TSSC4 (Tumor suppressing subtransferable candidate 4) in Equus caballus

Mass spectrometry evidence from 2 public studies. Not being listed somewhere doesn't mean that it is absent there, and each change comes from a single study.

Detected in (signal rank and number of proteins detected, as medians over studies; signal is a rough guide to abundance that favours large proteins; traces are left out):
- right atrium | rank 1900 of 3000 (1 study)
- left atrium | rank 2000 of 3100 (1 study)
- superficial digital flexor tendon | rank 3200 of 4600 (1 study)